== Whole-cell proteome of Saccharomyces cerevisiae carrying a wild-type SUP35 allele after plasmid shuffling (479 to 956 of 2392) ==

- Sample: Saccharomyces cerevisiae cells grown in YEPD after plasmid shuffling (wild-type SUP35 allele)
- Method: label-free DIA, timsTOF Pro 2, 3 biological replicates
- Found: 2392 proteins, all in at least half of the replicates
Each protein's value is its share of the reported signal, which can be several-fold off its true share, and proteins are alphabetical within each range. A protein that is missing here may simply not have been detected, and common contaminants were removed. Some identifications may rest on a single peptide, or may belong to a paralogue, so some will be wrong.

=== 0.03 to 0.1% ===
- ARS-binding factor 2, mitochondrial (ABF2)
- Actin-binding protein (ABP1)
- tRNA(Thr) (cytosine(32)-N(3))-methyltransferase (ABP140)
- Homocitrate dehydratase, mitochondrial (ACO2)
- Amidophosphoribosyltransferase (ADE4)
- Alcohol dehydrogenase 3, mitochondrial (ADH3)
- Protein AIM2 (AIM2)
- Altered inheritance rate of mitochondria protein 29 (AIM29)
- D-arabinono-1,4-lactone oxidase (ALO1)
- Aminopeptidase Y (APE3)
- ABC transporter ATP-binding protein ARB1 (ARB1)
- Actin-related protein 2/3 complex subunit 4 (ARC19)
- Actin-related protein 2/3 complex subunit 1 (ARC40)
- Chorismate mutase (ARO7)
- Probable metalloprotease ARX1 (ARX1)
- Vacuolar serine-type carboxypeptidase ATG42 (ATG42)
- ATP synthase subunit delta, mitochondrial (ATP16)
- Late secretory pathway protein AVL9 (AVL9)
- Myosin tail region-interacting protein MTI1 (BBC1)
- cAMP-dependent protein kinase regulatory subunit (BCY1)
- Glucan 1,3-beta-glucosidase (BGL2)
- Phosphopantetheine adenylyltransferase (CAB4)
- CCR4-associated factor 16 (CAF16)
- T-complex protein 1 subunit zeta (CCT6)
- Cytidine deaminase (CDD1)
- CDP-diacylglycerol--serine O-phosphatidyltransferase (CHO1)
- Calmodulin (CMD1)
- Coatomer subunit alpha (COP1)
- Cytochrome c oxidase subunit 12, mitochondrial (COX12)
- Cytochrome c oxidase subunit 2 (COX2)
- Peptidyl-prolyl cis-trans isomerase CPR6 (CPR6)
- Carboxypeptidase S (CPS1)
- Exportin-1 (CRM1)
- Coronin-like protein (CRN1)
- Presequence protease, mitochondrial (CYM1)
- Sphingosine-1-phosphate lyase (DPL1)
- Inactive metallocarboxypeptidase ECM14 (ECM14)
- Fatty acid elongase 3 (ELO3)
- Elongator complex protein 3 (ELP3)
- Epsin-3 (ENT3)
- Squalene epoxidase ERG1 (ERG1)
- Lanosterol synthase ERG7 (ERG7)
- Endoplasmic reticulum vesicle protein 25 (ERV25)
- Enoyl-[acyl-carrier-protein] reductase, mitochondrial (ETR1)
- Protein disulfide-isomerase EUG1 (EUG1)
- Folic acid synthesis protein FOL1 (FOL1)
- eIF-2-alpha kinase activator GCN1 (GCN1)
- GET3
- Glutathione reductase (GLR1)
- Glycerol-1-phosphate phosphohydrolase 2 (GPP2)
- Glycerol-3-phosphate O-acyltransferase 2 (GPT2)
- Glutaredoxin-8 (GRX8)
- Glycerol-3-phosphate dehydrogenase, mitochondrial (GUT2)
- Hsp90 co-chaperone HCH1 (HCH1)
- Elongation factor 3B (HEF3)
- Ferrochelatase, mitochondrial (HEM15)
- 12 kDa heat shock protein (HSP12)
- Heat shock protein 78, mitochondrial (HSP78)
- Isopentenyl-diphosphate delta-isomerase (IDI1)
- Isocitrate dehydrogenase [NADP] cytoplasmic (IDP2)
- Elongator complex protein 1 (IKI3)
- Inosine-5'-monophosphate dehydrogenase 3 (IMD3)
- Large ribosomal subunit protein bL19m (IMG1)
- Leucine aminopeptidase 2 (LAP2)
- Succinate--CoA ligase [ADP-forming] subunit beta, mitochondrial (LSC2)
- LSM complex subunit LSM2 (LSM2)
- MAP2
- Multiprotein-bridging factor 1 (MBF1)
- Malate dehydrogenase, peroxisomal (MDH3)
- MEF1
- MET7
- C-1-tetrahydrofolate synthase, mitochondrial (MIS1)
- Ubiquitin-conjugating enzyme variant MMS2 (MMS2)
- Alpha-1,3-mannosyltransferase MNN1 (MNN1)
- MRI1
- Protein MSS51, mitochondrial (MSS51)
- Leucine--tRNA ligase, mitochondrial (NAM2)
- Multisite-specific tRNA:(cytosine-C(5))-methyltransferase (NCL1)
- Rotenone-insensitive NADH-ubiquinone oxidoreductase, mitochondrial (NDI1)
- Cysteine desulfurase, mitochondrial (NFS1)
- H/ACA ribonucleoprotein complex subunit NHP2 (NHP2)
- 60S ribosomal export protein NMD3 (NMD3)
- rRNA 2'-O-methyltransferase fibrillarin (NOP1)
- NOP7
- Serine/arginine (SR)-type shuttling mRNA binding protein NPL3 (NPL3)
- Phosphatidyl-N-methylethanolamine N-methyltransferase (OPI3)
- Pleiotropic ABC efflux transporter of multiple drugs (PDR5)
- Prohibitin-2 (PHB2)
- 4-nitrophenylphosphatase (PHO13)
- Repressible alkaline phosphatase (PHO8)
- Lon protease homolog, mitochondrial (PIM1)
- Plasma membrane ATPase 1 (PMA1)
- Dolichyl-phosphate-mannose--protein mannosyltransferase 1 (PMT1)
- Inorganic pyrophosphatase, mitochondrial (PPA2)
- Polyphosphatase (PPX1)
- Carboxypeptidase Y (PRC1)
- Proteasome subunit beta type-4 (PRE1)
- Ribose-phosphate pyrophosphokinase 2 (PRS2)
- Ribose-phosphate pyrophosphokinase 3 (PRS3)
- tRNA pseudouridine synthase 1 (PUS1)
- Cytochrome b-c1 complex subunit 7, mitochondrial (QCR7)
- Decapping nuclease RAI1 (RAI1)
- Thiosulfate sulfurtransferase RDL2, mitochondrial (RDL2)
- Riboflavin synthase (RIB5)
- Single-stranded DNA-binding protein RIM1, mitochondrial (RIM1)
- DNA-directed RNA polymerase I subunit RPA135 (RPA135)
- DNA-directed RNA polymerase I subunit RPA190 (RPA190)
- DNA-directed RNA polymerases I, II, and III subunit RPABC3 (RPB8)
- DNA-directed RNA polymerase III subunit RPC4 (RPC53)
- 26S proteasome regulatory subunit RPN10 (RPN10)
- Ubiquitin carboxyl-terminal hydrolase RPN11 (RPN11)
- 26S proteasome regulatory subunit RPN2 (RPN2)
- Large ribosomal subunit protein P1B (RPP1B)
- RPS1A
- 26S proteasome regulatory subunit 4 homolog (RPT2)
- 26S proteasome subunit RPT4 (RPT4)
- 26S proteasome regulatory subunit 6A (RPT5)
- RuvB-like protein 1 (RVB1)
- Proteasome subunit alpha type-1 (SCL1)
- Ceramide very long chain fatty acid hydroxylase SCS7 (SCS7)
- Probable family 17 glucosidase SCW4 (SCW4)
- SDS23
- Protein transport protein SEC13 (SEC13)
- S-(hydroxymethyl)glutathione dehydrogenase (SFA1)
- Protein arginine N-methyltransferase SFM1 (SFM1)
- Small glutamine-rich tetratricopeptide repeat-containing protein 2 (SGT2)
- Serine hydroxymethyltransferase, mitochondrial (SHM1)
- UBX domain-containing protein 1 (SHP1)
- Suppressor of kinetochore protein 1 (SKP1)
- Protein SNQ2 (SNQ2)
- Spermidine synthase SPE3 (SPE3)
- Endoplasmic reticulum transmembrane helix translocase (SPF1)
- Heat shock protein STI1 (STI1)
- Eukaryotic translation initiation factor eIF-1 (SUI1)
- Eukaryotic translation initiation factor 2 subunit alpha (SUI2)
- Importin beta SMX1 (SXM1)
- Eukaryotic translation initiation factor 4B (TIF3)
- Mitochondrial import inner membrane translocase subunit TIM10 (TIM10)
- TOM70
- Prolyl 3,4-dihydroxylase TPA1 (TPA1)
- TRM8
- Multifunctional tryptophan biosynthesis protein (TRP3)
- Anthranilate phosphoribosyltransferase (TRP4)
- Trafficking protein particle complex II-specific subunit 120 (TRS120)
- Thiosulfate sulfurtransferase TUM1 (TUM1)
- Dihydroorotase (URA4)
- Uridylate kinase (URA6)
- V-type proton ATPase subunit D (VMA8)
- Vacuolar transporter chaperone complex subunit 2 (VTC2)
- Tryptophan--tRNA ligase, cytoplasmic (WRS1)
- Pyridoxal phosphate homeostasis protein (YBL036C)
- Flavoprotein-like protein YCP4 (YCP4)
- Mitochondrial protein import protein MAS5 (YDJ1)
- Uncharacterized protein YGR266W (YGR266W)
- S-formylglutathione hydrolase (YJL068C)
- Probable pseudouridine-5'-phosphatase YKL033W-A (YKL033W-A)
- Synaptobrevin homolog YKT6 (YKT6)
- Uncharacterized protein YMR130W (YMR130W)
- Probable dipeptidyl peptidase 3 (YOL057W)
- Aldehyde reductase YPR1 (YPR1)
- RNA annealing protein YRA1 (YRA1)

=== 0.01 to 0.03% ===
- Adenine deaminase (AAH1)
- Alanine/arginine aminopeptidase (AAP1)
- Acyl carrier protein, mitochondrial (ACP1)
- Alcohol dehydrogenase 5 (ADH5)
- NADP-dependent alcohol dehydrogenase 6 (ADH6)
- Acireductone dioxygenase (ADI1)
- Probable oxidoreductase AIM17 (AIM17)
- AIM24
- Probable electron transfer flavoprotein subunit alpha, mitochondrial (AIM45)
- AIM9
- Actin-interacting protein 1 (AIP1)
- Alpha-1,2-mannosyltransferase ALG9 (ALG9)
- Alanine aminotransferase, mitochondrial (ALT1)
- ADP-ribosylation factor-like protein 1 (ARL1)
- Actin-like protein ARP9 (ARP9)
- L-asparaginase 1 (ASP1)
- Protein ATP12, mitochondrial (ATP12)
- ATP synthase subunit epsilon, mitochondrial (ATP15)
- ATP synthase subunit 4, mitochondrial (ATP4)
- ATP synthase subunit 5, mitochondrial (ATP5)
- ATP synthase subunit d, mitochondrial (ATP7)
- NADPH-dependent 1-acyldihydroxyacetone phosphate reductase (AYR1)
- Branched-chain-amino-acid aminotransferase, cytosolic (BAT2)
- Protein BCP1 (BCP1)
- GTPase-activating protein BEM2/IPL2 (BEM2)
- Biotin synthase, mitochondrial (BIO2)
- Protein BMH1 (BMH1)
- 3-hydroxyanthranilate 3,4-dioxygenase (BNA1)
- Probable kynurenine--oxoglutarate transaminase BNA3 (BNA3)
- Kynureninase (BNA5)
- Nicotinate-nucleotide pyrophosphorylase [carboxylating] (BNA6)
- F-actin-capping protein subunit alpha (CAP1)
- Arginase (CAR1)
- Ornithine aminotransferase (CAR2)
- H/ACA ribonucleoprotein complex subunit CBF5 (CBF5)
- Cytochrome B pre-mRNA-processing protein 2 (CBP2)
- CBR1
- T-complex protein 1 subunit gamma (CCT3)
- Thymidylate synthase (CDC21)
- EKC/KEOPS complex subunit CGI121 (CGI121)
- CHO2
- Chitin biosynthesis protein CHS5 (CHS5)
- Choline kinase (CKI1)
- Calcium/calmodulin-dependent protein kinase I (CMK1)
- 2-methoxy-6-polyprenyl-1,4-benzoquinol methylase, mitochondrial (COQ5)
- Cytochrome c oxidase subunit 4, mitochondrial (COX4)
- Cholinephosphotransferase 1 (CPT1)
- Ataxin-10 homolog (CTR86)
- L-lactate dehydrogenase (cytochrome) (CYB2)
- Cytochrome b5 (CYB5)
- Holocytochrome-c synthase (CYC3)
- Cytochrome c1, heme protein, mitochondrial (CYT1)
- Dihydroxyacetone kinase 1 (DAK1)
- m7GpppX diphosphatase (DCS1)
- DED1
- Exosome complex exonuclease DIS3 (DIS3)
- Diphthine methyl ester synthase (DPH5)
- Diphthine--ammonia ligase (DPH6)
- tRNA-dihydrouridine(16/17) synthase [NAD(P)(+)] (DUS1)
- EH domain-containing and endocytosis protein 1 (EDE1)
- ER membrane protein complex subunit 1 (EMC1)
- Epsin-2 (ENT2)
- ERB1
- 3-keto-steroid reductase ERG27 (ERG27)
- Ergosterol biosynthetic protein 28 (ERG28)
- C-22 sterol desaturase ERG5 (ERG5)
- Phosphomevalonate kinase (ERG8)
- Endoplasmic oxidoreductin-1 (ERO1)
- ETT1
- Long-chain-fatty-acid--CoA ligase 4 (FAA4)
- Cytosine deaminase (FCY1)
- Hsp70 nucleotide exchange factor FES1 (FES1)
- Protein FMP52, mitochondrial (FMP52)
- GTP cyclohydrolase 1 (FOL2)
- Dihydrofolate synthetase (FOL3)
- Plasma membrane iron permease (FTR1)
- Eukaryotic translation initiation factor 2 subunit gamma (GCD11)
- Translation initiation factor eIF2B subunit delta (GCD2)
- Translation initiation factor eIF2B subunit epsilon (GCD6)
- ADP-ribosylation factor GTPase-activating protein GCS1 (GCS1)
- Glycine cleavage system H protein, mitochondrial (GCV3)
- NAD-specific glutamate dehydrogenase (GDH2)
- Golgi to ER traffic protein 4 (GET4)
- Serine/threonine-protein phosphatase PP1-2 (GLC7)
- Glyoxalase I (GLO1)
- Glyoxylate reductase 1 (GOR1)
- Guanine nucleotide-binding protein alpha-1 subunit (GPA1)
- Glycerol-3-phosphate dehydrogenase [NAD(+)] 2, mitochondrial (GPD2)
- Glutathione peroxidase-like peroxiredoxin 2 (GPX2)
- NADPH-dependent methylglyoxal reductase GRE2 (GRE2)
- Glutaredoxin-1 (GRX1)
- Monothiol glutaredoxin-3 (GRX3)
- Monothiol glutaredoxin-5, mitochondrial (GRX5)
- Glutathione synthetase GSH2 (GSH2)
- Glutathione S-transferase 1 (GTT1)
- Inosine triphosphate pyrophosphatase (HAM1)
- Inner nuclear membrane protein HEH2 (HEH2)
- Uroporphyrinogen decarboxylase (HEM12)
- Oxygen-dependent coproporphyrinogen-III oxidase (HEM13)
- Fatty aldehyde dehydrogenase HFD1 (HFD1)
- Histone H4 (HHF1)
- Adenosine 5'-monophosphoramidase HNT1 (HNT1)
- Mitogen-activated protein kinase HOG1 (HOG1)
- Glutathione-independent glyoxalase HSP31 (HSP31)
- High-affinity glucose transporter HXT2 (HXT2)
- Glutathione peroxidase-like peroxiredoxin HYR1 (HYR1)
- Inosine-5'-monophosphate dehydrogenase 4 (IMD4)
- Probable alcohol acetyltransferase (IMO32)
- Isoleucine--tRNA ligase, mitochondrial (ISM1)
- Increased sodium tolerance protein 2 (IST2)
- Glycolipid 2-alpha-mannosyltransferase (KRE2)
- Protein KTI12 (KTI12)
- Mannosyltransferase KTR6 (KTR6)
- GPI ethanolamine phosphate transferase 2 (LAS21)
- Serine palmitoyltransferase 1 (LCB1)
- Lipid droplet hydrolase 1 (LDH1)
- Phospholipid-transporting ATPase accessory subunit LEM3 (LEM3)
- La protein homolog (LHP1)
- Heat shock protein 70 homolog LHS1 (LHS1)
- Low molecular weight phosphotyrosine protein phosphatase (LTP1)
- Homoaconitase, mitochondrial (LYS4)
- Mitochondrial-processing peptidase subunit alpha (MAS2)
- Inner membrane mitoribosome receptor MBA1, mitochondrial (MBA1)
- Protein kinase MCK1 (MCK1)
- DNA replication licensing factor MCM3 (MCM3)
- Mitochondrial distribution and morphology protein 38 (MDM38)
- Midasin (MDN1)
- Methylenetetrahydrofolate reductase 1 (MET12)
- Methylenetetrahydrofolate reductase 2 (MET13)
- S-methyl-5'-thioadenosine phosphorylase (MEU1)
- Mitochondrial genome maintenance protein MGM101 (MGM101)
- Post-transcriptional regulator MKT1 (MKT1)
- Probable alpha-1,6-mannosyltransferase MNN11 (MNN11)
- Large ribosomal subunit protein bL12m (MNP1)
- Protein MRH1 (MRH1)
- Small ribosomal subunit protein bS6m (MRP17)
- Small ribosomal subunit protein uS2m (MRP4)
- Small ribosomal subunit protein bS1m (MRP51)
- Uncharacterized protein MRP8 (MRP8)
- Large ribosomal subunit protein mL57 (MRPL15)
- Large ribosomal subunit protein uL22m (MRPL22)
- Large ribosomal subunit protein mL38 (MRPL35)
- Meiotic sister-chromatid recombination protein 6, mitochondrial (MSC6)
- Putative aldehyde dehydrogenase-like protein YHR039C (MSC7)
- Aspartate--tRNA ligase, mitochondrial (MSD1)
- Phenylalanine--tRNA ligase, mitochondrial (MSF1)
- DNA mismatch repair protein MSH1, mitochondrial (MSH1)
- Protein MSN5 (MSN5)
- Maintenance of telomere capping protein 1 (MTC1)
- Methylenetetrahydrofolate dehydrogenase [NAD(+)] (MTD1)
- Sorting nexin MVP1 (MVP1)
- Nucleosome assembly protein (NAP1)
- Probable 26S proteasome regulatory subunit p28 (NAS6)
- NADPH--cytochrome P450 reductase (NCP1)
- NifU-like protein, mitochondrial (NFU1)
- Non-histone chromosomal protein 6B (NHP6B)
- NIP1
- Glycylpeptide N-tetradecanoyltransferase (NMT1)
- Nucleolar GTP-binding protein 1 (NOG1)
- H/ACA ribonucleoprotein complex subunit NOP10 (NOP10)
- Nucleolar protein 6 (NOP6)
- NSA1
- Nucleus-vacuole junction protein 2 (NVJ2)
- Mitochondrial oxaloacetate transport protein (OAC1)
- Mitochondrial 2-oxodicarboxylate carrier 2 (ODC2)
- Acyl-CoA desaturase 1 (OLE1)
- Fumarate reductase 2 (OSM1)
- EKC/KEOPS complex subunit PCC1 (PCC1)
- Phosphoacetylglucosamine mutase (PCM1)
- Oxalate--CoA ligase (PCS60)
- Choline-phosphate cytidylyltransferase (PCT1)
- PEP1
- Peroxisomal membrane protein PEX17 (PEX17)
- Phosphoglucomutase 2 (PGM2)
- Prohibitin-1 (PHB1)
- Inorganic phosphate transporter PHO86 (PHO86)
- SRP-independent targeting protein 3 (PHO88)
- Glutamine sensor PIB2 (PIB2)
- Calcium-transporting ATPase 2 (PMC1)
- Dolichyl-phosphate-mannose--protein mannosyltransferase 4 (PMT4)
- Probable phosphoglycerate mutase PMU1 (PMU1)
- Purine nucleoside phosphorylase (PNP1)
- FACT complex subunit POB3 (POB3)
- Serine/threonine-protein phosphatase T (PPT1)
- Cerevisin (PRB1)
- Proteasome subunit beta type-5 (PRE2)
- Proteasome subunit beta type-7 (PRE4)
- Proteasome subunit alpha type-4 (PRE6)
- Glutamate 5-kinase (PRO1)
- Gamma-glutamyl phosphate reductase (PRO2)
- Ribose-phosphate pyrophosphokinase 1 (PRS1)
- Ribose-phosphate pyrophosphokinase 4 (PRS4)
- PRT1
- Peroxiredoxin PRX1, mitochondrial (PRX1)
- Protein phosphatase 2C homolog 7, mitochondrial (PTC7)
- PTM1
- Nuclear and cytoplasmic polyadenylated RNA-binding protein PUB1 (PUB1)
- Pumilio homology domain family member 6 (PUF6)
- Proteasome subunit beta type-3 (PUP3)
- Delta-1-pyrroline-5-carboxylate dehydrogenase, mitochondrial (PUT2)
- Periodic tryptophan protein 1 (PWP1)
- Pyruvate carboxylase 2 (PYC2)
- Pyruvate kinase 2 (PYK2)
- UDP-N-acetylglucosamine pyrophosphorylase (QRI1)
- UV excision repair protein RAD23 (RAD23)
- Ras-like protein 2 (RAS2)
- Thiosulfate:glutathione sulfurtransferase (RDL1)
- Regulation of enolase protein 1 (REE1)
- Oligoribonuclease, mitochondrial (REX2)
- RKI1
- DNA-directed RNA polymerases I, II, and III subunit RPABC1 (RPB5)
- DNA-directed RNA polymerases I and III subunit RPAC1 (RPC40)
- Ribulose-phosphate 3-epimerase (RPE1)
- Eukaryotic translation initiation factor 3 subunit A (RPG1)
- Large ribosomal subunit protein eL33B (RPL33B)
- 26S proteasome regulatory subunit RPN12 (RPN12)
- 26S proteasome regulatory subunit RPN5 (RPN5)
- 26S proteasome regulatory subunit RPN9 (RPN9)
- 26S proteasome regulatory subunit 6B homolog (RPT3)
- Ribosomal RNA-processing protein 12 (RRP12)
- Exosome complex component RRP43 (RRP43)
- Exosome complex component RRP45 (RRP45)
- Small ribosomal subunit protein mS29 (RSM23)
- Small ribosomal subunit protein mS35 (RSM24)
- Small ribosomal subunit protein mS42 (RSM26)
- RNA polymerase II subunit B1 CTD phosphatase RTR1 (RTR1)
- RTT106
- RuvB-like protein 2 (RVB2)
- Phosphatidylinositol-3-phosphatase SAC1 (SAC1)
- Co-chaperone protein SBA1 (SBA1)
- Vesicle-associated membrane protein-associated protein SCS2 (SCS2)
- Protein phosphatase 1 regulatory subunit SDS22 (SDS22)
- SEC14 cytosolic factor (SEC14)
- Alpha-soluble NSF attachment protein (SEC17)
- Coatomer subunit gamma (SEC21)
- Protein transport protein SEC31 (SEC31)
- Protein translocation protein SEC63 (SEC63)
- Translocation protein SEC72 (SEC72)
- SEY1
- Antiviral helicase SKI2 (SKI2)
- Exosome complex component SKI6 (SKI6)
- Mitogen-activated protein kinase SLT2/MPK1 (SLT2)
- Small nuclear ribonucleoprotein Sm D3 (SMD3)
- Carbon catabolite-derepressing protein kinase (SNF1)
- 5'-AMP-activated protein kinase subunit gamma (SNF4)
- 6-phosphogluconolactonase-like protein 1 (SOL1)
- 6-phosphogluconolactonase-like protein 2 (SOL2)
- FACT complex subunit SPT16 (SPT16)
- Transcription elongation factor SPT5 (SPT5)
- Importin subunit alpha (SRP1)
- Signal recognition particle subunit SRP68 (SRP68)
- Heat shock protein SSA1 (SSA1)
- Heat shock protein homolog SSE2 (SSE2)
- Sec sixty-one protein homolog (SSH1)
- Protein SST2 (SST2)
- CAAX prenyl protease 1 (STE24)
- Dolichyl-diphosphooligosaccharide--protein glycosyltransferase subunit STT3 (STT3)
- Eukaryotic peptide chain release factor subunit 1 (SUP45)
- Ceramide-binding protein SVF1 (SVF1)
- Small ribosomal subunit protein uS13m (SWS2)
- Alpha N-terminal protein methyltransferase 1 (TAE1)
- Tricalbin-3 (TCB3)
- T-complex protein 1 subunit alpha (TCP1)
- TIF34
- Eukaryotic translation initiation factor 6 (TIF6)
- Mitochondrial import inner membrane translocase subunit TIM44 (TIM44)
- Mitochondrial import inner membrane translocase subunit TIM50 (TIM50)
- Translation machinery-associated protein 17 (TMA17)
- DNA topoisomerase 3 (TOP3)
- Serine/threonine-protein kinase TOR2 (TOR2)
- Tropomyosin-1 (TPM1)
- Trehalose-phosphatase (TPS2)
- tRNA (guanosine(18)-2'-O)-methyltransferase (TRM3)
- TRM82
- Thioredoxin-1 (TRX1)
- Tubulin alpha-1 chain (TUB1)
- TVP23
- Ubiquitin-activating enzyme E1-like (UBA2)
- Ubiquitin-conjugating enzyme E2 1 (UBC1)
- Orotate phosphoribosyltransferase 1 (URA5)
- CTP synthase 1 (URA7)
- URA8
- Intracellular protein transport protein USO1 (USO1)
- U3 small nucleolar RNA-associated protein 10 (UTP10)
- Vacuolar protein 8 (VAC8)
- Vacuolar protein sorting-associated protein 21 (VPS21)
- Vacuolar protein sorting-associated protein 30 (VPS30)
- Vacuolar transporter chaperone complex subunit 4 (VTC4)
- Transcriptional modulator WTM2 (WTM2)
- Xanthine phosphoribosyltransferase 1 (XPT1)
- Uncharacterized glycosyl hydrolase YBR056W (YBR056W)
- Uncharacterized protein YBR085C-A (YBR085C-A)
- ATP-dependent bile acid permease (YBT1)
- Metal resistance protein YCF1 (YCF1)
- CDC25-like phosphatase YCH1 (YCH1)
- Casein kinase I homolog 2 (YCK2)
- Ankyrin repeat-containing protein YCR051W (YCR051W)
- MYG1 protein YER156C (YER156C)
- Uncharacterized protein YFR016C (YFR016C)
- Protein YGP1 (YGP1)
- Eukaryotic translation initiation factor 2A (YGR054W)
- Uncharacterized protein YGR111W (YGR111W)
- LOG family protein YJL055W (YJL055W)
- Prefoldin subunit 6 (YKE2)
- Uncharacterized oxidoreductase YKL107W (YKL107W)
- IML2-like protein YKR018C (YKR018C)
- Acyl-protein thioesterase 1 (YLR118C)
- Mitochondrial glycine transporter YMC1 (YMC1)
- Damage-control phosphatase YMR027W (YMR027W)
- Uncharacterized hydrolase YOR131C (YOR131C)
- Uncharacterized protein YPR148C (YPR148C)
- GTP-binding protein YPT52 (YPT52)
- GTP-binding protein YPT6 (YPT6)
- Ypt/Rab-type GTPase YPT7 (YPT7)
- Ran-specific GTPase-activating protein 2 (YRB2)
- ADP-ribose pyrophosphatase (YSA1)
- Protein ZEO1 (ZEO1)